Atxn3 (Ataxin-3), Mus musculus [Q9CVD2]

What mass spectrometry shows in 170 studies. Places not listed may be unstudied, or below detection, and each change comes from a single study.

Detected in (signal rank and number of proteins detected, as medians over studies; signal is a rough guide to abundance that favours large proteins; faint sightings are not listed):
* N9 microglia	#1600 of 6300 (1 study)
* bone marrow inflammatory monocytes	#2000 of 6700 (1 study)
* induced regulatory T cells	#1600 of 3800 (1 study)
* Hoxb8-derived macrophages	#1900 of 5100 (2 studies, 1700 to 2100)
* peritoneal macrophages	#2200 of 6800 (1 study)
* E0771 cells	#2200 of 6000 (1 study)
* round spermatids	#2300 of 6100 (2 studies, 1400 to 3200)
* BV-2 cells	#2400 of 6100 (4 studies, 1400 to 2800)
* immortalized macrophages	#2200 of 4900 (1 study)
* hematopoietic progenitor cells	#2500 of 6600 (1 study)
* testis	#2900 of 8400 (5 studies, 2400 to 7000)
* Pfa1 embryonic fibroblasts	#1700 of 2800 (1 study)
* pluripotent stem cells	#2800 of 7000 (1 study)
* sperm	#2300 of 4600 (2 studies, 2200 to 2300)
* bone marrow neutrophils	#2300 of 4200 (1 study)
* BMA3.1A7 cells	#2700 of 5500 (1 study)
* paw skin	#3100 of 6900 (2 studies, 3000 to 3100)
* spinal cord macrophages	#3400 of 8400 (1 study)
* cultured microglia	#3200 of 7000 (1 study)
* peritoneal exudate cells	#2600 of 4700 (1 study)
* bone marrow-derived macrophages	#3000 of 6300 (5 studies, 2200 to 4000)
* B cells	#3000 of 6000 (3 studies, 1500 to 4200)
* immortalized bone marrow-derived macrophages	#2600 of 4400 (3 studies, 1300 to 2600)
* blood progenitor cells	#3500 of 8300 (1 study)
* preMegE bone marrow progenitors	#2500 of 4200 (1 study)
* RAW264.7 cells	#2900 of 5500 (2 studies, 2700 to 3000)
* preCFU-E bone marrow progenitors	#2600 of 4400 (1 study)
* Th17 cells	#3000 of 6000 (1 study)
* microglia	#3300 of 6700 (6 studies, 3000 to 5300)
* marginal zone B cells	#2800 of 4900 (1 study)
* splenic marginal zone B cells	#2800 of 4900 (1 study)
* B16 cells	#3100 of 5600 (1 study)
* Th2 cells	#3500 of 7200 (2 studies, 3300 to 3800)
* midbrain	#3000 of 5100 (1 study)
* cytotoxic T cells	#3000 of 5000 (1 study)
* spermatocytes	#3600 of 7000 (1 study)
* cortical GFP-negative cells	#2900 of 4700 (1 study)
* bone marrow	#3700 of 7600 (2 studies, 3400 to 4100)
* activated B cells	#3800 of 7800 (2 studies, 3500 to 4100)
* embryonic stem cells	#3100 of 5300 (20 studies, middle half 2700 to 3700)
* IMG microglial cells	#3800 of 7700 (2 studies, 3500 to 4200)
* striatum	#3300 of 5800 (2 studies, 2900 to 3700)
* Paneth cells (Mus musculus with Salmonella enterica)	#2900 of 4600 (1 study)
* spleen B cells	#3400 of 5900 (2 studies, 3000 to 3800)
* neural progenitor cells	#3500 of 6300 (1 study)
* gonadal white adipocytes	#3900 of 7600 (1 study)
* spleen	#4000 of 8100 (7 studies, 2500 to 4900)
* Paneth cells	#3000 of 4600 (1 study)
* CD4+ T cells	#3800 of 7100 (6 studies, 2800 to 4900)
* AML cells	#3400 of 5600 (1 study)
* CD8+ T cells	#3900 of 7100 (7 studies, 3700 to 4400)
* LLC cells	#3400 of 5500 (1 study)
* gastruloids	#3300 of 5000 (1 study)
* podocytes	#4000 of 7400 (1 study)
* cortical astrocytes	#3800 of 6500 (1 study)
* lung tumor	#3500 of 5500 (1 study)
* J774A.1 cells	#3600 of 5900 (1 study)
* activated CD4+ T cells	#3200 of 4800 (1 study)
* B16-F10 cells	#4000 of 7400 (1 study)
* Ba/F3 cells	#3400 of 5300 (2 studies, 3300 to 3500)
* preosteoclasts	#3500 of 5600 (1 study)
* MutuDC cells	#3800 of 6400 (1 study)
* liver	#4000 of 7100 (14 studies, middle half 3700 to 4800)
* gonadal adipose tissue	#3800 of 6400 (1 study)
* lymph node T cells	#4100 of 7000 (1 study)
* hippocampal neurons	#4400 of 8000 (1 study)
* pancreatic cancer organoids	#3500 of 5100 (1 study)
* anterior presomitic mesoderm	#4500 of 7800 (1 study)
* C2C12 cells	#4300 of 7200 (1 study)
* colon	#5000 of 9400 (2 studies, 4900 to 5000)
* posterior presomitic mesoderm	#4500 of 7800 (1 study)
* large intestine	#4400 of 7300 (1 study)
* retina	#3900 of 5800 (1 study)
* thymus	#4600 of 7900 (2 studies, 4200 to 5000)
* lung	#4400 of 7000 (7 studies, 840 to 5400)
* colon epithelial cells	#4600 of 7700 (1 study)
* intestinal epithelial cells	#4500 of 7300 (1 study)
* embryonic fibroblasts	#4400 of 6700 (3 studies, 4200 to 4700)
* pancreatic cancer cells	#4500 of 7100 (1 study)
* spermatogonia	#4600 of 7300 (1 study)
* kidney	#4600 of 7400 (3 studies, 3800 to 6200)
* Hepa 1-6 cells	#4800 of 7800 (1 study)
* brain	#5000 of 8000 (4 studies, 3800 to 6200)
* glomeruli	#5600 of 9700 (1 study)
* visceral adipose tissue	#5300 of 8700 (1 study)
* subcutaneous adipose tissue	#5300 of 8700 (1 study)
* somites	#5100 of 7800 (1 study)
* hippocampus	#4900 of 7300 (3 studies, 3700 to 4900)
* T cells	#4900 of 7400 (1 study)
* sciatic nerve	#4900 of 7100 (2 studies, 4800 to 5000)
* stomach	#5100 of 7700 (2 studies, 4400 to 5800)
* cerebral cortex	#5300 of 7900 (2 studies, 5000 to 5500)
* cortical neurons	#5800 of 8600 (1 study)
* primary neurons	#6200 of 9200 (1 study)

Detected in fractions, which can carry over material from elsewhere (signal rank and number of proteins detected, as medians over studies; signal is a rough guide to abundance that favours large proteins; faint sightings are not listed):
* bone marrow, cytoplasm	#2000 of 7300 (1 study)

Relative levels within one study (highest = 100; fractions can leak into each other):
* paw skin 100, sciatic nerve 46, dorsal spinal cord 28, dorsal root ganglion 23

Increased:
* rapamycin vs no rapamycin, both with anti-IgM + anti-CD40 + IL-4, in primary B cells from mouse lymph nodes, activated in culture: 1.6× (n=3)
* day 3 vs day 0 of reprogramming, wild-type, in mouse embryonic fibroblasts and early iPSC colonies during reprogramming with Yamanaka factors: 3.8× (n=3)
* hepatocyte-specific Atg7 knockout vs control, in cytoplasmic fraction of livers from 3-month-old C57BL/6 mice: 3.3×
* 4F mini-oocytes (day 21) vs in vivo fully grown oocytes, in oocyte-like cells (mini-oocytes) induced in culture from mouse embryonic stem cells vs fully grown oocytes collected from ovaries of mice: 2.6× (n=3)
* 8F mini-oocytes (day 21) vs in vivo fully grown oocytes, in oocyte-like cells (mini-oocytes) induced in culture from mouse embryonic stem cells vs fully grown oocytes collected from ovaries of mice: 2.4× (n=3)
* Pkp2 conditional knockout vs control, in right ventricle of mice: 1.4× (n=5)
* round spermatids vs late diplotene spermatocytes, in sorted male germ cells from mouse testis: 2.5× (n=3)

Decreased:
* anti-CD40 + IL-4 (40 h) vs naive, in B cells purified from lymph nodes of adult C57BL/6 mice: 1.8× (n=3)
* anti-IgM + anti-CD40 + IL-4 (40 h) vs naive, in B cells purified from lymph nodes of adult C57BL/6 mice: 1.6× (n=3)
* anti-IgM + IL-4 (40 h) vs naive, in B cells purified from lymph nodes of adult C57BL/6 mice: 1.6× (n=3)
* wild-type C. rodentium-attached cells (6 dpi) vs uninfected, in EpCAM+ colonic epithelial cells sorted from distal colon of C57BL/6 mice: 1.5× (n=3)
* CRM12 C. rodentium-attached cells (6 dpi) vs uninfected, in EpCAM+ colonic epithelial cells sorted from distal colon of C57BL/6 mice: 1.6× (n=3)
* CYLD-deficient vs wild-type, day 3 of reprogramming, in mouse embryonic fibroblasts and early iPSC colonies during reprogramming with Yamanaka factors: 3.3× (n=3)
* CYLD-deficient vs wild-type, day 4 of reprogramming, in mouse embryonic fibroblasts and early iPSC colonies during reprogramming with Yamanaka factors: 3.3× (n=3)
* epiblast-like stem cells (72 h) vs 2iL ground state, in mouse E14Tg2a embryonic stem cells: 1.5× (n=3)
* 2iL to serum/LIF for 7 days vs 2iL, in mouse E14Tg2a embryonic stem cells: 1.5× (n=3)
* Elp3 knockout vs control, both with 50 nM rapamycin, in mouse EPP2 pancreatic cancer cells with doxycycline-induced Cas9: 1.7× (n=5)
* 96 h vs 0 h, in mouse embryonic stem cell-derived gastruloids: 1.5× (n=3)
* 120 h vs 0 h, in mouse embryonic stem cell-derived gastruloids: 1.9× (n=3)
* day 4 neutrophils vs day 0 progenitors, control cells, in neutrophils differentiated from mouse Hoxb8 cells for 4 days vs mouse Hoxb8 cell-derived progenitors, before differentiation: 1.6× (n=3)
* Pam3CSK4 priming then transfected lipid IVa vs untreated, in immortalized bone-marrow-derived macrophages from mice: 2.7× (n=3)
* Slc6a6 (TauT) knockout vs wild type, in Lin-negative leukemia stem cells sorted from spleens of leukemic mice: 1.6× (n=5)
* IgE and IL-33 vs untreated, in cultured primary mouse mast cells: 1.5× (n=4)
* IL-4 and IL-33 vs untreated, in cultured primary mouse mast cells: 1.9× (n=4)
* IgE, IL-4 and IL-33 vs untreated, in cultured primary mouse mast cells: 2× (n=4)
* zygotene vs leptotene spermatocytes, in sorted male germ cells from mouse testis: 1.5× (n=3)
* hypoxia vs normoxia, wild type, in murine T cells: 1.7× (n=4)
* Mov10l1 conditional knockout vs littermate control, in testes of adult mice: 3.6× (n=5)

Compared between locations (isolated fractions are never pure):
* kidney vs liver, ZT4, in Mus musculus nuclear extract: 1.6× lower (n=3)
* pDC vs cDC2, in Mus musculus: 2.1× lower (n=4)

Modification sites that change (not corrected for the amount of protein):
* S219 phosphorylation (Q9CVD2): 72 h of epiblast-like cell induction vs untreated, in mouse embryonic stem cells (E14TG2a) differentiated towards epiblast-like cells: quantified only in 0 min (n=4)
* S219 phosphorylation (Q9CVD2): etoposide (0.5 µM, 4 h) vs untreated, in mouse embryonic stem cells grown in SILAC medium: 2.1× lower (n=2)
* S219 phosphorylation (UID12771): 0.1 Gy X-rays vs unirradiated, 0.5 h after irradiation, in mouse IB10 embryonic stem cells: 1.7× higher (n=6)
* S219 phosphorylation (UID12771): 1 Gy X-rays vs unirradiated, 0.5 h after irradiation, in mouse IB10 embryonic stem cells: 1.7× higher (n=6)
* S263 phosphorylation (Q9CVD2): ruxolitinib and EPO vs EPO alone, wild-type JAK2, in mouse Ba/F3 pro-B cells expressing JAK2: 3.5× lower (n=4)
* S268 phosphorylation (Q9CVD2): EPO vs untreated, wild-type JAK2, in mouse Ba/F3 pro-B cells expressing JAK2: 1.8× lower (n=4)
* S268 phosphorylation (Q9CVD2): ruxolitinib and EPO vs EPO alone, wild-type JAK2, in mouse Ba/F3 pro-B cells expressing JAK2: 2.9× higher (n=4)
* S268 phosphorylation (Q9CVD2): etoposide (0.5 µM, 4 h) vs untreated, in mouse embryonic stem cells grown in SILAC medium: 1.9× lower (n=2)
* S268 phosphorylation (Q9CVD2): 32 °C vs 37 °C, both in 350 mOsm/l medium, in quiescent primary lung fibroblasts from mice, grown to confluence in culture: 2× higher (n=2)
* S273 phosphorylation (Q9CVD2): insulin (100 nM, 10 min) vs no insulin, in dexamethasone-treated cells, in mouse 3T3-L1 adipocytes differentiated in culture: 3.8× higher (n=4)
* S273 phosphorylation (Q9CVD2): dexamethasone vs untreated, both insulin-stimulated, in mouse 3T3-L1 adipocytes differentiated in culture: 8.7× higher (n=4)
* S273 phosphorylation (Q9CVD2): JAK2 V617F vs wild-type JAK2, both untreated, in mouse Ba/F3 pro-B cells expressing JAK2: 2.1× lower (n=4)
* S273 phosphorylation (Q9CVD2): EPO vs untreated, wild-type JAK2, in mouse Ba/F3 pro-B cells expressing JAK2: 1.6× lower (n=4)
* S273 phosphorylation (Q9CVD2): ruxolitinib and EPO vs EPO alone, wild-type JAK2, in mouse Ba/F3 pro-B cells expressing JAK2: 2.8× higher (n=4)
* S273 phosphorylation (Q9CVD2): 30 min of epiblast-like cell induction vs untreated, in mouse embryonic stem cells (E14TG2a) differentiated towards epiblast-like cells: 3× lower (n=4)
* S273 phosphorylation (Q9CVD2): 1 h of epiblast-like cell induction vs untreated, in mouse embryonic stem cells (E14TG2a) differentiated towards epiblast-like cells: 4.2× lower (n=4)
* S273 phosphorylation (Q9CVD2): 72 h of epiblast-like cell induction vs untreated, in mouse embryonic stem cells (E14TG2a) differentiated towards epiblast-like cells: 3.6× lower (n=4)
* S273 phosphorylation (Q9CVD2): 32 °C vs 37 °C, both in 350 mOsm/l medium, in quiescent primary lung fibroblasts from mice, grown to confluence in culture: 1.3× higher (n=2)
* S273 phosphorylation (Q9CVD2): full-length Fgfr2 overexpression vs GFP, in mouse NMuMG mammary epithelial cells stably expressing the indicated construct: 1.5× higher (n=4)
* S273 phosphorylation (Q9CVD2): Fgfr2 lacking exon 18 overexpression vs GFP, in mouse NMuMG mammary epithelial cells stably expressing the indicated construct: 1.5× higher (n=4)